Proteome of E. coli rnpA49 with the lon E240K suppressor versus the rnpA49 parent at 30 °C [1-202 of 405]

RNase P processes the 5' ends of precursor tRNAs, and the rnpA49 (R46H) mutation in its protein subunit makes E. coli temperature-sensitive. A spontaneous suppressor carrying an E240K substitution in Lon, an ATP-dependent protease that degrades misfolded and regulatory proteins, was compared with its rnpA49 parent at the permissive temperature of 30 °C.

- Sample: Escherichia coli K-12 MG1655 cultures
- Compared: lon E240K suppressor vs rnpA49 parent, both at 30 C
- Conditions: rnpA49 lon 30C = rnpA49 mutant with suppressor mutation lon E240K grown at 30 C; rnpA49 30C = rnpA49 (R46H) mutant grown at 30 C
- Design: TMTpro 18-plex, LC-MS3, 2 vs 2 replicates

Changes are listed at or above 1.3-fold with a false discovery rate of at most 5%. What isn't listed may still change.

Of 1819 proteins tested, 155 were higher and 250 lower in “rnpA49 lon 30C” than in “rnpA49 30C”.

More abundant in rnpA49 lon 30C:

| Symbol | Accession | Description | Fold change | Consistent replicates |
| --- | --- | --- | --- | --- |
| pyrB | P0A786 | Aspartate carbamoyltransferase catalytic subunit | 6.9-fold | 2/2 |
| aidB | P33224 | Putative acyl-CoA dehydrogenase AidB | 4.9-fold | 2/2 |
| yiaG | P0A9V5 | Uncharacterized HTH-type transcriptional regulator YiaG | 4.2-fold | 2/2 |
| inaA | P27294 | Protein InaA | 3.1-fold | 2/2 |
| nfsA | P17117 | Oxygen-insensitive NADPH nitroreductase | 3-fold | 2/2 |
| preT | P76440 | NAD-dependent dihydropyrimidine dehydrogenase subunit PreT | 2.9-fold | 2/2 |
| yjbJ | P68206 | UPF0337 protein YjbJ | 2.9-fold | 2/2 |
| adhP | P39451 | Alcohol dehydrogenase, propanol-preferring | 2.9-fold | 2/2 |
| insI1 | P0CF88 | Transposase InsI for insertion sequence element IS30A | 2.8-fold | 2/2 |
| malQ | P15977 | 4-alpha-glucanotransferase | 2.7-fold | 2/2 |
| prpB | P77541 | 2-methylisocitrate lyase | 2.7-fold | 2/2 |
| clpB | P63284 | Chaperone protein ClpB | 2.7-fold | 2/2 |
| yebV | P64503 | Uncharacterized protein YebV | 2.7-fold | 2/2 |
| hyi | P30147 | Hydroxypyruvate isomerase | 2.6-fold | 2/2 |
| carA | P0A6F1 | Carbamoyl phosphate synthase small chain | 2.5-fold | 2/2 |
| gadE | P63204 | Transcriptional regulator GadE | 2.5-fold | 2/2 |
| preA | P25889 | NAD-dependent dihydropyrimidine dehydrogenase subunit PreA | 2.5-fold | 2/2 |
| prpC | P31660 | 2-methylcitrate synthase | 2.4-fold | 2/2 |
| holE | P0ABS8 | DNA polymerase III subunit theta | 2.4-fold | 2/2 |
| yjjV | P39408 | Uncharacterized metal-dependent hydrolase YjjV | 2.4-fold | 2/2 |
| rlhA | P76104 | 23S rRNA 5-hydroxycytidine C2501 synthase | 2.4-fold | 2/2 |
| dps | C4ZXY4 | DNA protection during starvation protein | 2.3-fold | 2/2 |
| yeiR | P33030 | Zinc chaperone YeiR | 2.3-fold | 2/2 |
| ivy | P0AD59 | Inhibitor of vertebrate lysozyme | 2.2-fold | 2/2 |
| ybdR | P77316 | Uncharacterized zinc-type alcohol dehydrogenase-like protein YbdR | 2.1-fold | 2/2 |
| yjjU | P39407 | Uncharacterized protein YjjU | 2.1-fold | 2/2 |
| pqqU | P76115 | Pyrroloquinoline quinone transporter | 2.1-fold | 2/2 |
| carB | P00968 | Carbamoyl phosphate synthase large chain | 2.1-fold | 2/2 |
| yhbW | P0ADV5 | Luciferase-like monooxygenase | 2.1-fold | 2/2 |
| nupC | P0AFF2 | Nucleoside permease NupC | 2-fold | 2/2 |
| pyrD | P0A7E1 | Dihydroorotate dehydrogenase (quinone) | 2-fold | 2/2 |
| yghA | P0AG84 | Uncharacterized oxidoreductase YghA | 1.9-fold | 2/2 |
| yjbQ | P0AF48 | UPF0047 protein YjbQ | 1.9-fold | 2/2 |
| rnpA | B1X9T2 | Ribonuclease P protein component | 1.9-fold | 2/2 |
| ydbK | P52647 | Probable pyruvate-flavodoxin oxidoreductase | 1.8-fold | 2/2 |
| sufS | B1XFY8 | Cysteine desulfurase | 1.8-fold | 2/2 |
| gcl | P0AEP7 | Glyoxylate carboligase | 1.8-fold | 2/2 |
| ycgN | C4ZTM2 | UPF0260 protein YcgN | 1.8-fold | 2/2 |
| recR | C4ZUS6 | Recombination protein RecR | 1.8-fold | 2/2 |
| paoC | P77489 | Aldehyde oxidoreductase molybdenum-binding subunit PaoC | 1.7-fold | 2/2 |
| kbp | P0ADE6 | Potassium binding protein Kbp | 1.7-fold | 2/2 |
| ybiU | P75791 | Uncharacterized protein YbiU | 1.7-fold | 2/2 |
| ilvG | P0DP90 | Acetolactate synthase isozyme 2 large subunit | 1.7-fold | 2/2 |
| fecE | P15031 | Fe(3+) dicitrate transport ATP-binding protein FecE | 1.7-fold | 2/2 |
| wbbL | P36667 | Rhamnosyltransferase WbbL | 1.7-fold | 2/2 |
| mdtF | P37637 | Multidrug resistance protein MdtF | 1.7-fold | 2/2 |
| pxpC | P75745 | 5-oxoprolinase subunit C | 1.7-fold | 2/2 |
| katE | P21179 | Catalase HPII | 1.6-fold | 2/2 |
| dnaK | P0A6Y8 | Chaperone protein DnaK | 1.6-fold | 2/2 |
| sufD | P77689 | Iron-sulfur cluster assembly protein SufD | 1.6-fold | 2/2 |
| nfsB | P38489 | Oxygen-insensitive NAD(P)H nitroreductase | 1.6-fold | 2/2 |
| fsaA | P78055 | Fructose-6-phosphate aldolase 1 | 1.6-fold | 2/2 |
| mcrC | P15006 | Type IV methyl-directed restriction enzyme EcoKMcrBC | 1.6-fold | 2/2 |
| fruA | P20966 | PTS system fructose-specific EIIB'BC component | 1.6-fold | 2/2 |
| tsgA | C4ZUM0 | Protein TsgA | 1.6-fold | 2/2 |
| mdtE | P37636 | Multidrug resistance protein MdtE | 1.6-fold | 2/2 |
| idi | C5A0G1 | Isopentenyl-diphosphate Delta-isomerase | 1.6-fold | 2/2 |
| sufE | P76194 | Cysteine desulfuration protein SufE | 1.6-fold | 2/2 |
| hslU | P0A6H5 | ATP-dependent protease ATPase subunit HslU | 1.6-fold | 2/2 |
| deoC | B1XFJ1 | Deoxyribose-phosphate aldolase | 1.6-fold | 2/2 |
| pxpA | C4ZWI8 | 5-oxoprolinase subunit A | 1.6-fold | 2/2 |
| yjbR | P0AF50 | Uncharacterized protein YjbR | 1.6-fold | 2/2 |
| yadG | P36879 | Uncharacterized ABC transporter ATP-binding protein YadG | 1.6-fold | 2/2 |
| yibT | Q2M7R5 | Uncharacterized protein YibT | 1.6-fold | 2/2 |
| asnC | P0ACI6 | Regulatory protein AsnC | 1.6-fold | 2/2 |
| kch | P31069 | Voltage-gated potassium channel Kch | 1.6-fold | 2/2 |
| fecA | P13036 | Fe(3+) dicitrate transport protein FecA | 1.6-fold | 2/2 |
| yahK | P75691 | Aldehyde reductase YahK | 1.6-fold | 2/2 |
| dhaM | P37349 | PEP-dependent dihydroxyacetone kinase, phosphoryl donor subunit DhaM | 1.5-fold | 2/2 |
| sufC | P77499 | Probable ATP-dependent transporter SufC | 1.5-fold | 2/2 |
| sdaC | P0AAD6 | Serine transporter SdaC | 1.5-fold | 2/2 |
| yqjE | P64585 | Inner membrane protein YqjE | 1.5-fold | 2/2 |
| copA | Q59385 | Copper-exporting P-type ATPase | 1.5-fold | 2/2 |
| rpoH | P0AGB3 | RNA polymerase sigma factor RpoH | 1.5-fold | 2/2 |
| mntH | C4ZVS8 | Divalent metal cation transporter MntH | 1.5-fold | 2/2 |
| ahr | P27250 | Aldehyde reductase Ahr | 1.5-fold | 2/2 |
| cydB | P0ABK2 | Cytochrome bd-I ubiquinol oxidase subunit 2 | 1.5-fold | 2/2 |
| pyrC | C4ZS02 | Dihydroorotase | 1.5-fold | 2/2 |
| sdaB | P30744 | L-serine dehydratase 2 | 1.5-fold | 2/2 |
| fruB | P69811 | Multiphosphoryl transfer protein | 1.5-fold | 2/2 |
| paoB | P77324 | Aldehyde oxidoreductase FAD-binding subunit PaoB | 1.5-fold | 2/2 |
| prpD | P77243 | 2-methylcitrate dehydratase | 1.5-fold | 2/2 |
| sfsB | P0ACH1 | Sugar fermentation stimulation protein B | 1.5-fold | 2/2 |
| ydgJ | P77376 | Uncharacterized oxidoreductase YdgJ | 1.5-fold | 2/2 |
| ybjX | P75829 | Uncharacterized protein YbjX | 1.5-fold | 2/2 |
| fecB | P15028 | Fe(3+) dicitrate-binding periplasmic protein FecB | 1.5-fold | 2/2 |
| poxB | P07003 | Pyruvate dehydrogenase [ubiquinone] | 1.5-fold | 2/2 |
| rnhB | B1XD52 | Ribonuclease HII | 1.5-fold | 2/2 |
| dhaL | P76014 | PEP-dependent dihydroxyacetone kinase, ADP-binding subunit DhaL | 1.5-fold | 2/2 |
| narH | P11349 | Respiratory nitrate reductase 1 beta chain | 1.5-fold | 2/2 |
| yidZ | B1X9U0 | HTH-type transcriptional regulator YidZ | 1.5-fold | 2/2 |
| ygiQ | Q46861 | UPF0313 protein YgiQ | 1.5-fold | 2/2 |
| ptsI | P08839 | Phosphoenolpyruvate-protein phosphotransferase | 1.5-fold | 2/2 |
| rsxG | P77285 | Ion-translocating oxidoreductase complex subunit G | 1.5-fold | 2/2 |
| dosC | P0AA89 | Diguanylate cyclase DosC | 1.4-fold | 2/2 |
| sfsA | P0A823 | Sugar fermentation stimulation protein A | 1.4-fold | 2/2 |
| upp | P0A8F0 | Uracil phosphoribosyltransferase | 1.4-fold | 2/2 |
| htpG | P0A6Z3 | Chaperone protein HtpG | 1.4-fold | 2/2 |
| purC | B1XAE8 | Phosphoribosylaminoimidazole-succinocarboxamide synthase | 1.4-fold | 2/2 |
| ybgI | P0AFP6 | GTP cyclohydrolase 1 type 2 homolog | 1.4-fold | 2/2 |
| ansP | P77610 | L-asparagine permease | 1.4-fold | 2/2 |

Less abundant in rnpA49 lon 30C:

| Symbol | Accession | Protein name | Fold change | Consistent replicates |
| --- | --- | --- | --- | --- |
| puuE | P50457 | 4-aminobutyrate aminotransferase PuuE | 13-fold | 2/2 |
| gatC | P69831 | PTS system galactitol-specific EIIC component | 7.5-fold | 2/2 |
| glaH | C4ZYR1 | Glutarate 2-hydroxylase | 5.7-fold | 2/2 |
| xdhD | Q46814 | Probable hypoxanthine oxidase XdhD | 4.5-fold | 2/2 |
| ydiH | P64476 | Uncharacterized protein YdiH | 4.2-fold | 2/2 |
| mtfA | B1X6C4 | Mlc titration factor A | 3.3-fold | 2/2 |
| puuC | P23883 | NADP/NAD-dependent aldehyde dehydrogenase PuuC | 3.3-fold | 2/2 |
| rsd | B1XBZ8 | Regulator of sigma D | 3-fold | 2/2 |
| mhpR | P77569 | DNA-binding transcriptional activator MhpR | 2.9-fold | 2/2 |
| glcC | P0ACL5 | Glc operon transcriptional activator | 2.9-fold | 2/2 |
| ompF | P02931 | Outer membrane porin F | 2.9-fold | 2/2 |
| uacR | Q46802 | Putative uric acid sigma-54-dependent transcriptional regulator UacR | 2.8-fold | 2/2 |
| putA | P09546 | Bifunctional protein PutA | 2.7-fold | 2/2 |
| puuD | P76038 | Gamma-glutamyl-gamma-aminobutyrate hydrolase PuuD | 2.7-fold | 2/2 |
| dppC | P0AEG1 | Dipeptide transport system permease protein DppC | 2.7-fold | 2/2 |
| ydjY | P76220 | Uncharacterized protein YdjY | 2.7-fold | 2/2 |
| fepA | P05825 | Ferrienterobactin receptor | 2.7-fold | 2/2 |
| dppF | P37313 | Dipeptide transport ATP-binding protein DppF | 2.6-fold | 2/2 |
| bhsA | P0AB40 | Multiple stress resistance protein BhsA | 2.6-fold | 2/2 |
| ddpA | P76128 | Probable D,D-dipeptide-binding periplasmic protein DdpA | 2.6-fold | 2/2 |
| acs | P27550 | Acetyl-coenzyme A synthetase | 2.5-fold | 2/2 |
| potF | P31133 | Putrescine-binding periplasmic protein PotF | 2.5-fold | 2/2 |
| narK | P10903 | Nitrate/nitrite antiporter NarK | 2.5-fold | 2/2 |
| ygeY | P65807 | Uncharacterized protein YgeY | 2.5-fold | 2/2 |
| yehR | P33354 | Uncharacterized lipoprotein YehR | 2.5-fold | 2/2 |
| actP | C5A160 | Cation/acetate symporter ActP | 2.4-fold | 2/2 |
| frlB | P0AC00 | Fructoselysine 6-phosphate deglycase | 2.4-fold | 2/2 |
| lsrA | P77257 | Autoinducer 2 import ATP-binding protein LsrA | 2.4-fold | 2/2 |
| cirA | P17315 | Colicin I receptor | 2.4-fold | 2/2 |
| hisD | P06988 | Histidinol dehydrogenase | 2.4-fold | 2/2 |
| fadE | Q47146 | Acyl-coenzyme A dehydrogenase | 2.3-fold | 2/2 |
| ynjE | P78067 | Thiosulfate sulfurtransferase YnjE | 2.3-fold | 2/2 |
| uxaC | P0A8G3 | Uronate isomerase | 2.3-fold | 2/2 |
| ygfK | Q46811 | Putative oxidoreductase YgfK | 2.3-fold | 2/2 |
| xylF | P37387 | D-xylose-binding periplasmic protein | 2.3-fold | 2/2 |
| fadB | B1XAK8 | Fatty acid oxidation complex subunit alpha | 2.2-fold | 2/2 |
| cstA | P15078 | Peptide transporter CstA | 2.2-fold | 2/2 |
| mglB | P0AEE5 | D-galactose/methyl-galactoside binding periplasmic protein MglB | 2.2-fold | 2/2 |
| lhgD | P37339 | L-2-hydroxyglutarate dehydrogenase | 2.2-fold | 2/2 |
| ansB | P00805 | L-asparaginase 2 | 2.2-fold | 2/2 |
| yahO | P75694 | Uncharacterized protein YahO | 2.2-fold | 2/2 |
| hisG | P60757 | ATP phosphoribosyltransferase | 2.2-fold | 2/2 |
| astC | C4ZZA4 | Succinylornithine transaminase | 2.2-fold | 2/2 |
| hisC | B1X6V8 | Histidinol-phosphate aminotransferase | 2.2-fold | 2/2 |
| srlD | P05707 | Sorbitol-6-phosphate 2-dehydrogenase | 2.2-fold | 2/2 |
| hdhA | P0AET8 | 7alpha-hydroxysteroid dehydrogenase | 2.2-fold | 2/2 |
| dppD | P0AAG0 | Dipeptide transport ATP-binding protein DppD | 2.2-fold | 2/2 |
| mdtK | B1XFX3 | Multidrug resistance protein MdtK | 2.2-fold | 2/2 |
| sdhB | P07014 | Succinate dehydrogenase iron-sulfur subunit | 2.2-fold | 2/2 |
| ydeN | P77318 | Uncharacterized sulfatase YdeN | 2.2-fold | 2/2 |
| gltA | P0ABH7 | Citrate synthase | 2.1-fold | 2/2 |
| gatD | P0A9S3 | Galactitol 1-phosphate 5-dehydrogenase | 2.1-fold | 2/2 |
| yoaC | P64490 | Uncharacterized protein YoaC | 2.1-fold | 2/2 |
| napA | C4ZU48 | Periplasmic nitrate reductase | 2.1-fold | 2/2 |
| uspF | P37903 | Universal stress protein F | 2.1-fold | 2/2 |
| yqeA | Q46807 | Carbamate kinase-like protein YqeA | 2.1-fold | 2/2 |
| yqjH | Q46871 | NADPH-dependent ferric-chelate reductase | 2.1-fold | 2/2 |
| astD | B1XGK7 | N-succinylglutamate 5-semialdehyde dehydrogenase | 2.1-fold | 2/2 |
| garD | P39829 | Galactarate dehydratase (L-threo-forming) | 2.1-fold | 2/2 |
| aldA | P25553 | Lactaldehyde dehydrogenase | 2-fold | 2/2 |
| argT | P09551 | Lysine/arginine/ornithine-binding periplasmic protein | 2-fold | 2/2 |
| gabD | P25526 | Succinate-semialdehyde dehydrogenase [NADP(+)] GabD | 2-fold | 2/2 |
| astB | P76216 | N-succinylarginine dihydrolase | 2-fold | 2/2 |
| csiE | P54901 | Stationary phase-inducible protein CsiE | 2-fold | 2/2 |
| ydcT | P77795 | Uncharacterized ABC transporter ATP-binding protein YdcT | 2-fold | 2/2 |
| tnaA | B1X9T7 | Tryptophanase | 2-fold | 2/2 |
| sucD | P0AGE9 | Succinate--CoA ligase [ADP-forming] subunit alpha | 2-fold | 2/2 |
| aceA | P0A9G6 | Isocitrate lyase | 2-fold | 2/2 |
| fiu | P75780 | Catecholate siderophore receptor Fiu | 2-fold | 2/2 |
| lldD | P33232 | L-lactate dehydrogenase | 2-fold | 2/2 |
| gltI | P37902 | Glutamate/aspartate import solute-binding protein | 2-fold | 2/2 |
| hyaB | P0ACD8 | Hydrogenase-1 large chain | 2-fold | 2/2 |
| dctA | C4ZW75 | C4-dicarboxylate transport protein | 2-fold | 2/2 |
| narY | P19318 | Respiratory nitrate reductase 2 beta chain | 2-fold | 2/2 |
| nikA | P33590 | Nickel-binding periplasmic protein | 2-fold | 2/2 |
| hisI | P06989 | Histidine biosynthesis bifunctional protein HisIE | 1.9-fold | 2/2 |
| ydcH | P0ACW6 | Uncharacterized protein YdcH | 1.9-fold | 2/2 |
| hisB | P06987 | Histidine biosynthesis bifunctional protein HisB | 1.9-fold | 2/2 |
| treB | P36672 | PTS system trehalose-specific EIIBC component | 1.9-fold | 2/2 |
| lsrF | P76143 | 3-hydroxy-5-phosphonooxypentane-2,4-dione thiolase | 1.9-fold | 2/2 |
| ugpB | P0AG80 | sn-glycerol-3-phosphate-binding periplasmic protein UgpB | 1.9-fold | 2/2 |
| psuG | P33025 | Pseudouridine-5'-phosphate glycosidase | 1.9-fold | 2/2 |
| efeB | P31545 | Deferrochelatase | 1.9-fold | 2/2 |
| mdh | C4ZSX4 | Malate dehydrogenase | 1.9-fold | 2/2 |
| treA | C4ZTN8 | Periplasmic trehalase | 1.9-fold | 2/2 |
| hisF | B1X6W2 | Imidazole glycerol phosphate synthase subunit HisF | 1.9-fold | 2/2 |
| aaeA | B1XHL3 | p-hydroxybenzoic acid efflux pump subunit AaeA | 1.9-fold | 2/2 |
| pspE | P23857 | Thiosulfate sulfurtransferase PspE | 1.9-fold | 2/2 |
| uxaA | P42604 | Altronate dehydratase | 1.9-fold | 2/2 |
| dadA | C4ZTN0 | D-amino acid dehydrogenase | 1.9-fold | 2/2 |
| ydcS | P76108 | Bifunctional polyhydroxybutyrate synthase / ABC transporter periplasmic binding protein | 1.9-fold | 2/2 |
| garK | P23524 | Glycerate 2-kinase | 1.9-fold | 2/2 |
| bcsG | P37659 | Cellulose biosynthesis protein BcsG | 1.9-fold | 2/2 |
| sucC | P0A836 | Succinate--CoA ligase [ADP-forming] subunit beta | 1.9-fold | 2/2 |
| araF | P02924 | L-arabinose-binding periplasmic protein | 1.8-fold | 2/2 |
| dppA | P23847 | Dipeptide-binding protein | 1.8-fold | 2/2 |
| fadH | P42593 | 2,4-dienoyl-CoA reductase [(2E)-enoyl-CoA-producing] | 1.8-fold | 2/2 |
| ucpA | P37440 | Oxidoreductase UcpA | 1.8-fold | 2/2 |
| sdhC | P69054 | Succinate dehydrogenase cytochrome b556 subunit | 1.8-fold | 2/2 |
| fadJ | C4ZVN2 | Fatty acid oxidation complex subunit alpha | 1.8-fold | 2/2 |
| ygeW | Q46803 | Putative carbamoyltransferase YgeW | 1.8-fold | 2/2 |

Pyrimidine-related enzymes are raised, including aspartate carbamoyltransferase (PyrB), both carbamoyl phosphate synthase chains (CarA, CarB) and the dihydropyrimidine dehydrogenase subunits PreT and PreA. The putrescine utilization enzymes PuuC, PuuD and PuuE and the siderophore receptors FepA and CirA are lower. The suppressor was selected spontaneously and may carry other mutations besides lon E240K.